Title: GID4, Glucose-induced degradation protein 4 homolog in Homo sapiens

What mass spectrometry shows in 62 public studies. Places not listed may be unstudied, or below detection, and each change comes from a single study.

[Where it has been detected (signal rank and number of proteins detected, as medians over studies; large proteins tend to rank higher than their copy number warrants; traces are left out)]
- THP-1 macrophages (Homo sapiens with Vaccinia virus)	#4000 of 7200 (1 study)
- HEK293 cells	#4400 of 8700 (7 studies, 2100 to 6700)
- THP-1 macrophages	#4000 of 7100 (1 study)
- HMC3 cells	#4300 of 8200 (1 study)
- iPSC-derived dopaminergic neurons	#4500 of 8800 (1 study)
- A549 cells	#4300 of 7600 (2 studies, 4100 to 4500)
- HEK293T cells	#4400 of 8000 (8 studies, middle half 3400 to 5000)
- fibroblasts (Homo sapiens with human cytomegalovirus)	#4100 of 6600 (1 study)
- SK-MEL-28 cells	#5300 of 11000 (1 study)
- hESC-derived organoids	#4400 of 7200 (1 study)
- GP2d cells	#4500 of 6700 (1 study)
- HCT116 cells	#4700 of 7400 (1 study)
- melanoma cells	#4900 of 7400 (1 study)
- skin organoid epidermis	#4800 of 7100 (1 study)
- LNCaP cells	#5400 of 8800 (1 study)
- Jurkat cells	#5100 of 7700 (5 studies, 4200 to 5800)
- Flp-In T-REx 293 cells	#5400 of 8300 (1 study)
- MEG-01 cells	#5100 of 7400 (1 study)
- PC-3 cells	#5600 of 9000 (1 study)
- Merkel cell carcinoma xenograft tumor (Homo sapiens with Mus musculus)	#6200 of 11000 (1 study)
- HEK293 Flp-In cells	#5600 of 8400 (1 study)
- embryonic stem cells	#5800 of 9000 (1 study)
- embryoid bodies	#5800 of 9000 (1 study)
- foreskin fibroblasts	#5800 of 9000 (1 study)
- SH-SY5Y cells	#6000 of 9500 (2 studies, 5900 to 6100)
- PANC-1 cells	#5700 of 8600 (1 study)
- SW480 cells	#5900 of 8800 (2 studies, 5800 to 6100)
- MCF7 cells	#5900 of 8900 (1 study)
- NCI-H660 cells	#6400 of 9500 (1 study)

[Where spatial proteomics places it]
- cytosol	NCI-H727 cells, HEK293 cells
- nucleus	NCI-H2009 cells
- cytosol, including cytoskeleton	U251 cells
- cytoplasm	liver

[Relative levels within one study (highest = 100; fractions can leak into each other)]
- endometrium cancer cell lines 100, pleura cancer cell lines 91, soft tissue cancer cell lines 82, esophagus cancer cell lines 81, down to autonomic ganglia cancer cell lines 44
- HCC1419 cells 100, CAL-51 cells 80, MDA-MB-157 cells 78, BT-20 cells 77, down to MCF7 cells 48
- KARPAS-45 cells 100, Jurkat cells 69, HPB-ALL cells 63, A3 cells 62, down to CCRF-SB cells 29
- HEK293T cells 100, RPE1 cells 54, HCT116 cells 48, U2OS cells 41

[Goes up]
- primary B cells isolated from human peripheral blood and cultured | EBV infection (2 days) vs uninfected | 1.6x (n=3)
- human FreeStyle 293-F (HEK293) suspension cells | AAV5 triple transfection (72 h) vs mock transfection | 1.8x (n=3)
- human induced pluripotent stem cells differentiated into keratinocytes in culture | passage 0 vs day 17 of differentiation | 1.7x (n=5)
- human Ff-I01 iPSCs differentiated into hepatocyte-like cells in 2D culture | day 4 of differentiation vs day 0 iPSCs | 2.2x (n=2)
- human Ff-I01 iPSCs differentiated into hepatocyte-like cells in 2D culture | day 13 of differentiation vs day 0 iPSCs | 2.4x (n=3)
- human Ff-I01 iPSCs differentiated into hepatocyte-like cells in 2D culture | day 21 of differentiation vs day 0 iPSCs | 2.5x (n=3)
- human UM-Chor1 chordoma cells expressing Cas9 | TBXT-inhibiting DARPin D4 vs control DARPin E3_5, both with IGFBP3 knockout | 1.6x (n=3)
- tissue-engineered human veins | reconditioning with whole blood vs decellularized | 1.4x (n=15)

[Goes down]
- human A375 melanoma cells | gemcitabine (20 nM, 24 h) vs untreated | 1.6x (n=3)
- human A375 melanoma cells | vemurafenib (24 h) vs untreated | quantified only in untreated (n=3)
- human HepG2 hepatoma cells | acetaminophen vs DMSO vehicle | 2.2x (n=3)
- day-12 induced neurons derived from human H9 embryonic stem cells | Torin vs untreated, in quintuple ER-phagy receptor knockout | 1.4x (n=3)
- human induced pluripotent stem cells differentiated into keratinocytes in culture | day 17 of differentiation vs day 0 | 1.8x (n=5)
- human KOLF2.1J iPSCs differentiated into neurons in culture | day 21 of neuronal differentiation vs undifferentiated iPSCs | 1.9x (n=5)
- human PaTu-8988T pancreatic cancer cells | 5 uM brequinar (24 h) vs DMSO | 1.5x (n=3)

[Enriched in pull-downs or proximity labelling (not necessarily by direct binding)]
- Strep-Tactin pull-downs from human HEK293T cell lysate | ubiquitin pull-down vs empty beads | quantified only in ubiquitin (n=3)
- Strep-Tactin pull-downs from human HEK293T whole cell extract | Strep-tagged ubiquitin pull-down vs empty beads | 28x (n=3)
- Strep/FLAG-tag pull-downs from human HEK293T cells | LCA5 pull-down vs RAF1 control pull-down, in Cas9 control cells | quantified only in control LCA5 (n=4)
- Strep/FLAG-tag pull-downs from human HEK293T cells | LCA5 pull-down vs RAF1 control pull-down, in TTC30B knockout cells | quantified only in B-KO LCA5 (n=4)
- Strep/FLAG-tag pull-downs from human HEK293T cells | LCA5 pull-down vs RAF1 control pull-down, in TTC30A/B double knockout cells | quantified only in double-KO LCA5 (n=4)
- native mononucleosome chromatin immunoprecipitates from human HEK293T cells | VPS72 antibody IP vs GFP antibody IP | quantified only in VPS72 IP (n=2)